Slc25a39 (Mitochondrial glutathione transporter SLC25A39) in Mus musculus

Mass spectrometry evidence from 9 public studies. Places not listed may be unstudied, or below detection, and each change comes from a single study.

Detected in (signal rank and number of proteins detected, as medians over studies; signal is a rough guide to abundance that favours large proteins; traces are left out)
lens fiber cells	#1000 of 2300 (1 study)
brown adipose tissue	#2900 of 7900 (1 study)
Neuro-2a cells	#4500 of 7200 (2 studies, 3900 to 5100)
subcutaneous adipose tissue	#6000 of 8700 (1 study)

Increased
Acly shRNA knockdown vs control — mouse C3H10T1/2 cells — 2.4x (n=3)
6-AN/Cys@ZIF-8 (24 h) vs untreated — mouse Hepa1-6 hepatoma cells — 1.9x (n=4)
liver-specific Lonp1 knockout vs wild type — liver of mice — 9.3x (n=3)
cold (5 °C) vs thermoneutral (30 °C), 3 weeks — subcutaneous white adipose tissue of male C57BL/6J mice — quantified only in sWAT cold (n=5)

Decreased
adenine-induced chronic kidney disease vs control diet, both vehicle-treated — tibial bone marrow of adult male C57BL/6JCrl mice — 1.6x (n=5)